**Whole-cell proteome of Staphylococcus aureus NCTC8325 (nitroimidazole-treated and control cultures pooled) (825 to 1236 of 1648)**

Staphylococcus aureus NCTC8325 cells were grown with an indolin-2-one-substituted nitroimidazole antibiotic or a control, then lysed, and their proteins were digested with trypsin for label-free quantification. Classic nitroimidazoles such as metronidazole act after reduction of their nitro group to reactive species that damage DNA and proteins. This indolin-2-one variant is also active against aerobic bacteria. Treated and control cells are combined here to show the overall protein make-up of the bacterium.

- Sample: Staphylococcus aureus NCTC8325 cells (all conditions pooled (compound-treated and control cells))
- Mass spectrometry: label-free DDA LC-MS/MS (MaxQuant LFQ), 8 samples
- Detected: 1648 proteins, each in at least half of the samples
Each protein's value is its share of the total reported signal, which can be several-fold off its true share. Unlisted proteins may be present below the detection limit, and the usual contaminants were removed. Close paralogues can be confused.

- smc Chromosome partition protein Smc [110 ppm]
- SAOUHSC_00489 Dihydropteroate synthase [110 ppm]
- SAOUHSC_00344 Mechanosensitive ion channel family protein [110 ppm]
- SAOUHSC_01709 Acetyl-CoA carboxylase, biotin carboxylase, putative [110 ppm]
- SAOUHSC_00974 Glycosyl transferase, group 1 [110 ppm]
- sdcS Sodium-dependent dicarboxylate transporter SdcS [110 ppm]
- mutS2 Endonuclease MutS2 [110 ppm]
- coaD Phosphopantetheine adenylyltransferase [110 ppm]
- SAOUHSC_02006 Metal-dependent hydrolase [110 ppm]
- SAOUHSC_02585 Lactose phosphotransferase system repressor [110 ppm]
- SAOUHSC_00833 Nitroreductase domain-containing protein [100 ppm]
- SAOUHSC_02131 UPF0316 protein SAOUHSC_02131 [100 ppm]
- SAOUHSC_00802 Carboxylesterase, putative [100 ppm]
- SAOUHSC_01480 TPR_REGION domain-containing protein [100 ppm]
- rnc Ribonuclease 3 [100 ppm]
- SAOUHSC_01727 Cysteine desulfurase [100 ppm]
- SAOUHSC_01514 Hypothetical phage protein [100 ppm]
- SAOUHSC_00679 HTH lysR-type domain-containing protein [100 ppm]
- SAOUHSC_01254 HTH gntR-type domain-containing protein [100 ppm]
- SAOUHSC_02258 Nitroreductase domain-containing protein [100 ppm]
- purF Amidophosphoribosyltransferase [100 ppm]
- SAOUHSC_01348 4HBT domain-containing protein [100 ppm]
- mazF Endoribonuclease MazF [100 ppm]
- esaA Type VII secretion system accessory factor EsaA [100 ppm]
- SAOUHSC_01742 (p)ppGpp synthase [100 ppm]
- SAOUHSC_01259 HTH cro/C1-type domain-containing protein [100 ppm]
- SAOUHSC_00305 Glycine cleavage system protein H [100 ppm]
- sasF Surface protein F [100 ppm]
- aroA 3-phosphoshikimate 1-carboxyvinyltransferase [100 ppm]
- SAOUHSC_00763 YigZ family protein [100 ppm]
- SAOUHSC_02367 DUF2529 domain-containing protein [99 ppm]
- SAOUHSC_00917 YbhB/YbcL family Raf kinase inhibitor-like protein [99 ppm]
- SAOUHSC_02909 DHOdehase [99 ppm]
- xseA Exodeoxyribonuclease 7 large subunit [99 ppm]
- SAOUHSC_01701 YqeG family HAD IIIA-type phosphatase [99 ppm]
- SAOUHSC_01803 AA_permease domain-containing protein [99 ppm]
- SAOUHSC_00897 GP-PDE domain-containing protein [99 ppm]
- rimP Ribosome maturation factor RimP [98 ppm]
- SAOUHSC_00958 Serine protease HtrA-like [98 ppm]
- SAOUHSC_00382 NAD(P)-bd_dom domain-containing protein [98 ppm]
- SAOUHSC_00176 Maltodextrin-binding protein [98 ppm]
- SAOUHSC_02147 DUF4097 domain-containing protein [98 ppm]
- mnmE tRNA modification GTPase MnmE [97 ppm]
- srrB Sensor protein SrrB [97 ppm]
- SAOUHSC_02900 Uncharacterized hydrolase SAOUHSC_02900 [97 ppm]
- prfB Peptide chain release factor 2 [97 ppm]
- SAOUHSC_01098 DNA polymerase beta [97 ppm]
- srtA Sortase A [97 ppm]
- rqcH Rqc2 homolog RqcH [97 ppm]
- lip2 Lipase 2 [97 ppm]
- SAOUHSC_00135 DUF4242 domain-containing protein [96 ppm]
- SAOUHSC_01768 DNA-3-methyladenine glycosylase I [95 ppm]
- SAOUHSC_00731 ABC transporter domain protein [95 ppm]
- mnmG tRNA uridine 5-carboxymethylaminomethyl modification enzyme MnmG [95 ppm]
- rsmI Ribosomal RNA small subunit methyltransferase I [95 ppm]
- SAOUHSC_02651 N-acetyltransferase domain-containing protein [94 ppm]
- SAOUHSC_01711 AHS2 domain-containing protein [94 ppm]
- SAOUHSC_00729 ABC transporter, ATP-binding protein [94 ppm]
- SAOUHSC_00160 MurR/RpiR family transcriptional regulator [94 ppm]
- SAOUHSC_02519 N-acetyltransferase domain-containing protein [93 ppm]
- SAOUHSC_00199 Acyl CoA:acetate/3-ketoacid CoA transferase [93 ppm]
- pth Peptidyl-tRNA hydrolase [93 ppm]
- SAOUHSC_02694 Thioredoxin-like_fold domain-containing protein [93 ppm]
- sspP Staphopain A [93 ppm]
- purN Phosphoribosylglycinamide formyltransferase [92 ppm]
- SAOUHSC_02268 Sucrose-6-phosphate hydrolase [92 ppm]
- queA S-adenosylmethionine:tRNA ribosyltransferase-isomerase [91 ppm]
- SAOUHSC_00296 ROK family protein [91 ppm]
- miaB tRNA-2-methylthio-N(6)-dimethylallyladenosine synthase [91 ppm]
- SAOUHSC_00309 3Beta_HSD domain-containing protein [91 ppm]
- sceD Probable transglycosylase SceD [91 ppm]
- mprF Phosphatidylglycerol lysyltransferase [91 ppm]
- SAOUHSC_00979 N-acetyltransferase domain-containing protein [91 ppm]
- SAOUHSC_00060 PhoU domain-containing protein [90 ppm]
- SAOUHSC_01027 DUF697 domain-containing protein [90 ppm]
- purK N5-carboxyaminoimidazole ribonucleotide synthase [90 ppm]
- SAOUHSC_01720 Putative pre-16S rRNA nuclease [90 ppm]
- SAOUHSC_00554 SIS domain protein [90 ppm]
- SAOUHSC_00406 Cytosolic protein [90 ppm]
- SAOUHSC_01044 UPF0223 protein SAOUHSC_01044 [90 ppm]
- mtlD Mannitol-1-phosphate 5-dehydrogenase [89 ppm]
- mutS DNA mismatch repair protein MutS [89 ppm]
- SAOUHSC_01773 Uroporphyrinogen-III synthase [89 ppm]
- recX Regulatory protein RecX [89 ppm]
- SAOUHSC_00279 DUF4467 domain-containing protein [89 ppm]
- smpB SsrA-binding protein [88 ppm]
- SAOUHSC_01652 Penicillin-binding protein 3 [88 ppm]
- SAOUHSC_00716 DoxX family protein [88 ppm, found in 6 of 8]
- SAOUHSC_01260 CDP-diacylglycerol--glycerol-3-phosphate 3-phosphatidyltransferase [88 ppm]
- SAOUHSC_02962 S-formylglutathione hydrolase [88 ppm]
- lipA Lipase 1 [87 ppm]
- SAOUHSC_00244 Uncharacterized protein [87 ppm]
- nadK NAD kinase [87 ppm, found in 7 of 8]
- recU Holliday junction resolvase RecU [87 ppm, found in 7 of 8]
- SAOUHSC_00606 HD domain-containing protein [86 ppm]
- SAOUHSC_01310 Cardiolipin synthase [86 ppm]
- SAOUHSC_00927 Oligopeptide ABC transporter, substrate-binding protein, putative [86 ppm]
- SAOUHSC_01470 DnaB_2 domain-containing protein [85 ppm]
- SAOUHSC_02071 Single-strand DNA-binding protein, putative [85 ppm]
- rpoY DNA-directed RNA polymerase subunit epsilon [85 ppm]
- SAOUHSC_01649 Rhomboid family protein [85 ppm]
- SAOUHSC_01660 GTP cyclohydrolase 1 type 2 homolog [85 ppm]
- SAOUHSC_02529 Glyoxalase-like_dom domain-containing protein [84 ppm]
- dapH 2,3,4,5-tetrahydropyridine-2,6-dicarboxylate N-acetyltransferase [84 ppm]
- SAOUHSC_01358 AI-2E family transporter [84 ppm]
- tarI' Ribitol-5-phosphate cytidylyltransferase 2 [84 ppm]
- SAOUHSC_01134 DNA-binding protein [84 ppm]
- pyrE Orotate phosphoribosyltransferase [84 ppm]
- SAOUHSC_01675 Iron transporter [84 ppm]
- SAOUHSC_00863 Cytosolic protein [83 ppm]
- SAOUHSC_00638 HTH dtxR-type domain-containing protein [83 ppm]
- SAOUHSC_00688 Cytokinin riboside 5-monophosphate phosphoribohydrolase [83 ppm]
- fur Ferric uptake regulation protein [83 ppm]
- SAOUHSC_01614 Dihydrolipoyl dehydrogenase [83 ppm]
- SAOUHSC_00642 Transport permease protein [83 ppm]
- metN2 Methionine import ATP-binding protein MetN 2 [83 ppm]
- SAOUHSC_01836 PTS glucose transporter subunit IIBC [83 ppm]
- SAOUHSC_01707 Divalent metal cation transporter [82 ppm]
- SAOUHSC_02690 ZinT domain-containing protein [82 ppm]
- SAOUHSC_02979 N-acetylmuramoyl-L-alanine amidase domain-containing protein SAOUHSC_02979 [82 ppm]
- uppP Undecaprenyl-diphosphatase [82 ppm]
- SAOUHSC_00085 Uncharacterized protein [81 ppm]
- SAOUHSC_03045 Cold shock protein CspA [81 ppm]
- SAOUHSC_01967 ABC transporter, ATP-binding protein, putative [81 ppm]
- SAOUHSC_00652 Iron compound ABC transporter, ATP-binding protein [81 ppm]
- SAOUHSC_00774 HD domain-containing protein [81 ppm]
- SAOUHSC_00732 Amino acid ABC transporter, permease protein, putative [81 ppm]
- SAOUHSC_02080 Bacteriophage L54a, antirepressor, putative [81 ppm]
- SAOUHSC_01724 TPR_REGION domain-containing protein [81 ppm]
- SAOUHSC_00034 Persulfide-sensing transcriptional repressor CstR [80 ppm]
- tmk Thymidylate kinase [80 ppm]
- SAOUHSC_02621 Putative 3-methyladenine DNA glycosylase [80 ppm, found in 7 of 8]
- SAOUHSC_00779 Excinuclease ABC subunit B, putative [80 ppm]
- fmtA Teichoic acid D-alanine hydrolase [80 ppm]
- SAOUHSC_00357 HTH cro/C1-type domain-containing protein [80 ppm, found in 6 of 8]
- SAOUHSC_00577 Mevalonate kinase [80 ppm]
- SAOUHSC_00713 Glyco_trans_2-like domain-containing protein [80 ppm]
- isdI Heme oxygenase (staphylobilin-producing) 2 [79 ppm]
- SAOUHSC_00806 Uncharacterized protein [79 ppm]
- perR Peroxide-responsive repressor PerR [79 ppm]
- SAOUHSC_00236 6-phospho-beta-glucosidase, putative [79 ppm]
- SAOUHSC_00531 M20_dimer domain-containing protein [78 ppm]
- SAOUHSC_00180 Gfo/Idh/MocA family oxidoreductase [78 ppm]
- mfd Transcription-repair-coupling factor [78 ppm]
- SAOUHSC_03030 Na(+)/dicarboxylate symporter [78 ppm]
- SAOUHSC_00925 ABC transporter domain-containing protein [78 ppm]
- SAOUHSC_02033 Phage tape measure protein [78 ppm, found in 4 of 8]
- pheS Phenylalanine--tRNA ligase alpha subunit [78 ppm]
- SAOUHSC_02665 Putative_PNPOx domain-containing protein [78 ppm]
- SAOUHSC_00726 AHS1 domain-containing protein [77 ppm]
- SAOUHSC_00301 Abhydrolase_3 domain-containing protein [77 ppm]
- SAOUHSC_01486 Heptaprenyl diphosphate syntase component II, putative [77 ppm]
- SAOUHSC_00249 ABC transporter domain-containing protein [77 ppm]
- SAOUHSC_02553 IU_nuc_hydro domain-containing protein [76 ppm]
- divIB Cell division protein DivIB [76 ppm]
- engB Probable GTP-binding protein EngB [76 ppm]
- SAOUHSC_00049 AAA_12 domain-containing protein [75 ppm]
- rpmG1/rpmG2 Large ribosomal subunit protein bL33A [75 ppm, found in 7 of 8]
- SAOUHSC_01988 Putative tRNA (cytidine(34)-2-O)-methyltransferase [75 ppm]
- SAOUHSC_01253 FtsK domain-containing protein [75 ppm]
- SAOUHSC_00480 Nucleotide pyrophosphohydrolase [75 ppm]
- Q2FYY1 DNA-binding protein [75 ppm]
- SAOUHSC_00367 L-cystine uptake protein TcyP [75 ppm]
- SAOUHSC_00539 dNK domain-containing protein [74 ppm]
- SAOUHSC_00439 HTH gntR-type domain-containing protein [74 ppm]
- SAOUHSC_02523 DNA repair/chromosome segregation ATPase [74 ppm]
- SAOUHSC_02747 DUF1801 domain-containing protein [74 ppm]
- SAOUHSC_01190 Thiamine diphosphokinase [74 ppm]
- msrR Regulatory protein MsrR [73 ppm]
- SAOUHSC_01414 Uncharacterized protein [73 ppm]
- mrnC Mini-ribonuclease 3 [73 ppm]
- SAOUHSC_00398 Restriction modification system specificity subunit, putative [73 ppm]
- SAOUHSC_02790 DUF3427 domain-containing protein [73 ppm]
- SAOUHSC_01966 Multidrug ABC transporter ATP-binding protein [73 ppm]
- tsaD tRNA N6-adenosine threonylcarbamoyltransferase [72 ppm]
- SAOUHSC_00711 HlyC/CorC family transporter [72 ppm]
- spx Global transcriptional regulator Spx [72 ppm, found in 7 of 8]
- SAOUHSC_01984 Uncharacterized protein [72 ppm, found in 7 of 8]
- SAOUHSC_02448 Alpha/beta hydrolase [71 ppm]
- SAOUHSC_00678 DUF402 domain-containing protein [71 ppm]
- SAOUHSC_01872 NAD(P)/FAD-dependent oxidoreductase [71 ppm]
- SAOUHSC_01716 Peptidase_U32_C domain-containing protein [71 ppm]
- SAOUHSC_00523 MTS domain-containing protein [71 ppm]
- ctsR Transcriptional regulator CtsR [70 ppm, found in 6 of 8]
- SAOUHSC_00942 GTP pyrophosphokinase, putative [70 ppm]
- queH Epoxyqueuosine reductase QueH [70 ppm]
- SAOUHSC_00760 Uncharacterized membrane protein SAOUHSC_00760 [70 ppm]
- SAOUHSC_00211 IU_nuc_hydro domain-containing protein [70 ppm]
- SAOUHSC_02443 Alkaline shock response membrane anchor protein AmaP [70 ppm, found in 6 of 8]
- tagX Putative glycosyltransferase TagX [70 ppm]
- SAOUHSC_00696 Aldo_ket_red domain-containing protein [70 ppm]
- SAOUHSC_01476 MazG domain-containing protein [70 ppm]
- trmB tRNA (guanine-N(7)-)-methyltransferase [69 ppm]
- acyP Acylphosphatase [69 ppm]
- SAOUHSC_02760 Glutamate synthase alpha subunit, putative [69 ppm]
- SAOUHSC_02774 CMD domain-containing protein [69 ppm]
- SAOUHSC_02235 Repressor [69 ppm]
- SAOUHSC_00890 Kinase [69 ppm]
- SAOUHSC_00030 TIGR04141 family sporadically distributed protein [68 ppm]
- SAOUHSC_01728 Bac_luciferase domain-containing protein [68 ppm]
- SAOUHSC_01284 Aminotransferase class I/II-fold pyridoxal phosphate-dependent enzyme [68 ppm]
- SAOUHSC_00455 PSP1 C-terminal domain-containing protein [68 ppm]
- SAOUHSC_00548 Glycos_transf_1 domain-containing protein [68 ppm]
- SAOUHSC_00441 N-acetyltransferase domain-containing protein [67 ppm]
- SAOUHSC_02465 Uncharacterized hydrolase SAOUHSC_02465 [67 ppm]
- SAOUHSC_02364 HTH hxlR-type domain-containing protein [67 ppm]
- SAOUHSC_00926 Oligopeptide ABC transporter, ATP-binding protein, putative [67 ppm]
- SAOUHSC_02620 DUF805 domain-containing protein [67 ppm]
- SAOUHSC_02654 Ferredoxin--NADP reductase [67 ppm]
- SAOUHSC_01237 Isoprenyl transferase [67 ppm]
- SAOUHSC_01572 Conserved hypothetical phage protein [67 ppm]
- SAOUHSC_01320 Homoserine dehydrogenase [67 ppm]
- SAOUHSC_00707 Tagatose-6-phosphate kinase [66 ppm]
- SAOUHSC_02264 Accessory gene regulator protein C [66 ppm]
- SAOUHSC_00754 EMYY motif lipoprotein [66 ppm]
- SAOUHSC_01871 Polysaccharide biosynthesis protein, putative [66 ppm]
- SAOUHSC_02274 ABC transporter, ATP-binding protein, putative [66 ppm]
- SAOUHSC_02905 DUF4176 domain-containing protein [66 ppm]
- SAOUHSC_01050 DUF4064 domain-containing protein [66 ppm]
- SAOUHSC_00830 N-acetyltransferase domain-containing protein [65 ppm]
- SAOUHSC_02352 UDP-N-acetylglucosamine 2-epimerase [65 ppm]
- SAOUHSC_02357 Threonylcarbamoyl-AMP synthase [65 ppm]
- SAOUHSC_01918 Excalibur domain-containing protein [65 ppm]
- addA ATP-dependent helicase/nuclease subunit A [65 ppm]
- pyrF Orotidine 5'-phosphate decarboxylase [65 ppm]
- SAOUHSC_01618 Geranyltranstransferase, putative [65 ppm]
- topB DNA topoisomerase 3 [65 ppm]
- SAOUHSC_00604 FMN-dependent NADPH-azoreductase [65 ppm]
- SAOUHSC_00705 Cys-tRNA(Pro)/Cys-tRNA(Cys) deacylase [65 ppm]
- SAOUHSC_00324 Ribosomal-protein-serine acetyltransferase, putative [65 ppm]
- SAOUHSC_00167 Peptide ABC transporter, ATP-binding protein, putative [64 ppm]
- SAOUHSC_03034 Arylamine N-acetyltransferase [64 ppm]
- SAOUHSC_01316 Micrococcal nuclease [64 ppm]
- SAOUHSC_02525 Efflux RND transporter permease subunit [64 ppm]
- SAOUHSC_01734 AAA domain-containing protein [64 ppm]
- thiI Probable tRNA sulfurtransferase [64 ppm]
- SAOUHSC_00892 S1 motif domain-containing protein [63 ppm]
- SAOUHSC_02961 HTH marR-type domain-containing protein [63 ppm]
- lytH Probable cell wall amidase LytH [63 ppm]
- tarF Teichoic acid glycerol-phosphate transferase [63 ppm]
- dabA Probable inorganic carbon transporter subunit DabA [63 ppm]
- rnz Ribonuclease Z [63 ppm]
- thiM Hydroxyethylthiazole kinase [63 ppm]
- SAOUHSC_02013 Uncharacterized protein SAOUHSC_02013 [63 ppm]
- rsmG Ribosomal RNA small subunit methyltransferase G [63 ppm]
- SAOUHSC_01847 N-acetyltransferase domain-containing protein [63 ppm]
- SAOUHSC_01123 XRE family transcriptional regulator [62 ppm]
- SAOUHSC_02259 CN hydrolase domain-containing protein [62 ppm]
- SAOUHSC_01615 DNA repair protein RecN [62 ppm]
- SAOUHSC_02280 t(6)A37 threonylcarbamoyladenosine biosynthesis protein TsaE [61 ppm]
- SAOUHSC_02947 Sulfite reductase (NADPH) flavoprotein alpha-component, putative [61 ppm]
- graR Response regulator protein GraR [61 ppm]
- SAOUHSC_02001 Aromatic acid exporter family protein [61 ppm]
- SAOUHSC_00615 Haloacid dehalogenase-like hydrolase, putative [61 ppm]
- SAOUHSC_01590 Cytosolic protein [61 ppm, found in 7 of 8]
- SAOUHSC_01665 CBS domain protein [60 ppm]
- potA Spermidine/putrescine import ATP-binding protein PotA [60 ppm]
- menD 2-succinyl-5-enolpyruvyl-6-hydroxy-3-cyclohexene-1-carboxylate synthase [60 ppm]
- walK Sensor protein kinase WalK [60 ppm]
- SAOUHSC_02871 Acetyltransferase [60 ppm]
- nreB Oxygen sensor histidine kinase NreB [60 ppm, found in 7 of 8]
- SAOUHSC_02472 AAA domain-containing protein [60 ppm]
- SAOUHSC_02004 Nucleoside triphosphate/diphosphate phosphatase [60 ppm]
- SAOUHSC_00940 CYTH domain-containing protein [60 ppm]
- mecA Adapter protein MecA [59 ppm]
- SAOUHSC_00995 Putative acetyltransferase SAOUHSC_00995 [59 ppm]
- SAOUHSC_00702 PPC domain-containing protein [59 ppm]
- SAOUHSC_00094 Uncharacterized protein SAOUHSC_00094 [59 ppm]
- mobA Probable molybdenum cofactor guanylyltransferase [59 ppm]
- SAOUHSC_02849 Pyruvate oxidase, putative [58 ppm]
- murQ N-acetylmuramic acid 6-phosphate etherase [58 ppm]
- SAOUHSC_01376 SWIM-type domain-containing protein [58 ppm]
- SAOUHSC_02589 MurR/RpiR family transcriptional regulator [58 ppm]
- SAOUHSC_01670 Cytidine deaminase [58 ppm]
- SAOUHSC_02241 Uncharacterized leukocidin-like protein 1 [58 ppm]
- SAOUHSC_00025 GRAM_POS_ANCHORING domain-containing protein [58 ppm]
- glcT Protein GlcT [58 ppm]
- SAOUHSC_02686 N-acetyltransferase domain-containing protein [57 ppm]
- radA DNA repair protein RadA [57 ppm]
- SAOUHSC_00982 Isochorismate synthase [57 ppm]
- SAOUHSC_00422 Trans-sulfuration enzyme family protein, putative [57 ppm]
- SAOUHSC_02744 Amino acid ABC transporter, ATP-binding protein, putative [57 ppm]
- SAOUHSC_02267 Fructokinase, putative [57 ppm]
- SAOUHSC_02648 L-lactate permease [56 ppm]
- Q2FWP5 Conserved hypothetical phage protein [56 ppm, found in 4 of 8]
- sbcC Nuclease SbcCD subunit C [56 ppm]
- aroD 3-dehydroquinate dehydratase [56 ppm]
- mgt Monofunctional glycosyltransferase [56 ppm]
- cvfC Conserved virulence factor C [56 ppm]
- SAOUHSC_00581 FAD-containing oxidoreductase [56 ppm]
- SAOUHSC_01290 DNA-binding protein [56 ppm, found in 7 of 8]
- aroE Shikimate dehydrogenase (NADP(+)) [56 ppm]
- SAOUHSC_00841 Thioredoxin domain-containing protein [56 ppm]
- SAOUHSC_02556 Acyl-CoA dehydrogenase [56 ppm]
- SAOUHSC_00156 DUF871 domain-containing protein [55 ppm]
- SAOUHSC_02139 Pyrazinamidase/nicotinamidase, putative [55 ppm, found in 6 of 8]
- SAOUHSC_00320 FMN-dependent NADPH-azoreductase [55 ppm]
- SAOUHSC_01680 Ribosomal RNA small subunit methyltransferase E [55 ppm]
- rsgA Small ribosomal subunit biogenesis GTPase RsgA [55 ppm]
- SAOUHSC_00945 Magnesium transporter MgtE [55 ppm]
- scpB Segregation and condensation protein B [55 ppm]
- moaA GTP 3',8-cyclase [54 ppm]
- hrcA Heat-inducible transcription repressor HrcA [54 ppm]
- SAOUHSC_02069 Phi PV83 orf 20-like protein [54 ppm]
- SAOUHSC_02232 Phi PVL orf 33-like protein [54 ppm]
- SAOUHSC_01932 Type I restriction-modification enzyme, S subunit, EcoA family, putative [54 ppm]
- nnrD ADP-dependent (S)-NAD(P)H-hydrate dehydratase [54 ppm]
- SAOUHSC_01318 Uncharacterized protein [54 ppm]
- SAOUHSC_02664 Transcriptional regulator, putative [53 ppm]
- SAOUHSC_02271 UPF0033 domain-containing protein [53 ppm, found in 6 of 8]
- SAOUHSC_02031 Conserved hypothetical phage protein [53 ppm, found in 5 of 8]
- SAOUHSC_00720 6-carboxy-5,6,7,8-tetrahydropterin synthase [53 ppm]
- lacD Tagatose 1,6-diphosphate aldolase [53 ppm]
- queC 7-cyano-7-deazaguanine synthase [53 ppm, found in 7 of 8]
- SAOUHSC_01475 N-acetyl-alpha-D-glucosaminyl L-malate synthase BshA [52 ppm]
- SAOUHSC_01077 DUF177 domain-containing protein [52 ppm]
- SAOUHSC_02048 Phage portal protein, SPP1 family [52 ppm, found in 6 of 8]
- SAOUHSC_01919 DUF4352 domain-containing protein [52 ppm]
- SAOUHSC_00663 N-acetyltransferase domain-containing protein [52 ppm]
- agrB Accessory gene regulator protein B [52 ppm, found in 7 of 8]
- SAOUHSC_01279 Hydrolase, alpha/beta fold family domain protein [52 ppm]
- recD2 ATP-dependent RecD-like DNA helicase [51 ppm]
- SAOUHSC_01648 TPR_REGION domain-containing protein [51 ppm]
- SAOUHSC_02009 ABC transporter domain-containing protein [51 ppm]
- SAOUHSC_01899 Staphylococcal protein [51 ppm]
- ung Uracil-DNA glycosylase [51 ppm]
- SAOUHSC_01831 Uncharacterized protein [51 ppm]
- SAOUHSC_00989 Aminotransferase [51 ppm]
- SAOUHSC_01717 U32 family peptidase [51 ppm]
- lytR Transcriptional regulatory protein LytR [51 ppm, found in 7 of 8]
- SAOUHSC_00044 HTH lysR-type domain-containing protein [51 ppm]
- SAOUHSC_00860 5-nucleotidase family protein [50 ppm]
- SAOUHSC_02580 N-acetylmuramoyl-L-alanine amidase, putative [50 ppm]
- panD Aspartate 1-decarboxylase [50 ppm, found in 6 of 8]
- SAOUHSC_01443 RNase H domain-containing protein [50 ppm]
- SAOUHSC_02727 Peptidase_C39_2 domain-containing protein [50 ppm]
- SAOUHSC_00510 Serine acetyltransferase [50 ppm]
- SAOUHSC_01833 D-3-phosphoglycerate dehydrogenase [50 ppm]
- SAOUHSC_00096 Transcriptional regulator, GntR family, putative [50 ppm]
- sdrC Serine-aspartate repeat-containing protein C [50 ppm]
- SAOUHSC_00141 DUF2294 domain-containing protein [50 ppm]
- menA 1,4-dihydroxy-2-naphthoate octaprenyltransferase [50 ppm]
- carA Carbamoyl-phosphate synthase small chain [50 ppm]
- SAOUHSC_02323 Cardiolipin synthase [50 ppm]
- SAOUHSC_02828 VOC domain-containing protein [50 ppm]
- mnhA1 Na(+)/H(+) antiporter subunit A1 [49 ppm]
- birA Bifunctional ligase/repressor BirA [49 ppm]
- SAOUHSC_02811 RelA_SpoT domain-containing protein [49 ppm]
- SAOUHSC_00727 AHS2 domain-containing protein [49 ppm]
- SAOUHSC_02276 MutS domain V protein [49 ppm]
- SAOUHSC_01992 Phosphotransferase system, EIIC domain protein [49 ppm]
- pyrB Aspartate carbamoyltransferase catalytic subunit [49 ppm]
- SAOUHSC_00466 Putative 4-diphosphocytidyl-2-C-methyl-D-erythritol kinase [49 ppm]
- SAOUHSC_01593 NUDIX domain protein [49 ppm]
- SAOUHSC_01583 Conserved hypothetical phage protein [49 ppm]
- SAOUHSC_01602 Transcriptional regulator, putative [49 ppm]
- SAOUHSC_02086 PV83 orf 4-like protein-related protein [49 ppm]
- dnaB Replicative helicase loading/DNA remodeling protein DnaB [49 ppm]
- SAOUHSC_02382 DUF393 domain-containing protein [48 ppm]
- SAOUHSC_02649 CDP-glycerol glycerophosphotransferase family protein [48 ppm]
- SAOUHSC_01744 Single-stranded-DNA-specific exonuclease RecJ [48 ppm]
- mutL DNA mismatch repair protein MutL [48 ppm]
- clfB Clumping factor B [48 ppm]
- SAOUHSC_01657 ABC transporter, putative [48 ppm]
- nikA Nickel-binding protein NikA [48 ppm, found in 7 of 8]
- SAOUHSC_01332 CAP domain-containing protein [48 ppm]
- SAOUHSC_01503 HTH_40 domain-containing protein [47 ppm]
- SAOUHSC_00468 RidA family protein [47 ppm]
- SAOUHSC_00584 LXG domain-containing protein [47 ppm]
- SAOUHSC_01796 DNA-(apurinic or apyrimidinic site) lyase MutM [47 ppm, found in 7 of 8]
- SAOUHSC_02319 Rod shape-determining protein RodA [47 ppm]
- truA tRNA pseudouridine synthase A [47 ppm]
- SAOUHSC_02374 Peptidase M20 domain-containing protein 2 [47 ppm]
- SAOUHSC_02608 HTH lysR-type domain-containing protein [46 ppm]
- lytO Probable autolysin LytO [46 ppm, found in 5 of 8]
- SAOUHSC_02809 Gluconate operon transcriptional repressor, putative [46 ppm]
- whiA Probable cell division protein WhiA [46 ppm]
- polC DNA polymerase III PolC-type [46 ppm]
- SAOUHSC_01958 Serine hydrolase family protein [46 ppm]
- SAOUHSC_02307 bPH_2 domain-containing protein [46 ppm]
- SAOUHSC_00144 Acyl-CoA synthetase [46 ppm]
- SAOUHSC_00119 Capsular polysaccharide synthesis enzyme Cap8F [46 ppm, found in 6 of 8]
- lacR Lactose phosphotransferase system repressor [46 ppm]
- SAOUHSC_00579 Phosphomevalonate kinase [46 ppm]
- SAOUHSC_02022 Phage tail fiber protein, putative [46 ppm]
- SAOUHSC_02815 MFS domain-containing protein [46 ppm]
- SAOUHSC_02846 Acyl-CoA thioesterase [45 ppm]
- SAOUHSC_02097 YihY/virulence factor BrkB family protein [45 ppm]
- SAOUHSC_01864 Lactamase_B domain-containing protein [45 ppm]
- SAOUHSC_00788 Gluconeogenesis factor [45 ppm]
- SAOUHSC_00699 Deoxyribodipyrimidine photolyase, putative [45 ppm]
- arsC Arsenate reductase [45 ppm]
- SAOUHSC_01781 Uncharacterized protein [44 ppm]
- SAOUHSC_01832 Aminotran_5 domain-containing protein [44 ppm]
- SAOUHSC_01025 Uncharacterized protein [44 ppm]
- SAOUHSC_02185 Phi PVL orf 13-like protein [44 ppm]
- tcaA Membrane-associated protein TcaA [44 ppm]
- SAOUHSC_02134 Nitric oxide synthase oxygenase [44 ppm]
- sbcD Nuclease SbcCD subunit D [43 ppm]
- SAOUHSC_00314 HTH marR-type domain-containing protein [43 ppm]
- SAOUHSC_02404 DUF1542 domain-containing protein [43 ppm]
- uvrC UvrABC system protein C [43 ppm]
- SAOUHSC_00023 YycI domain-containing protein [43 ppm]
- SAOUHSC_00456 Initiation-control protein YabA [43 ppm]
- clpL ATP-dependent Clp protease ATP-binding subunit ClpL [43 ppm]
- SAOUHSC_02599 Hex regulon repressor, putative [43 ppm]
- SAOUHSC_00277 TIGR01741 family protein [43 ppm]
- rnhC Ribonuclease HIII [43 ppm]
- SAOUHSC_02445 Zinc-type alcohol dehydrogenase-like protein [42 ppm]
- menC o-succinylbenzoate synthase [42 ppm]
- SAOUHSC_02949 Glutathione peroxidase [42 ppm]
- guaC GMP reductase [42 ppm]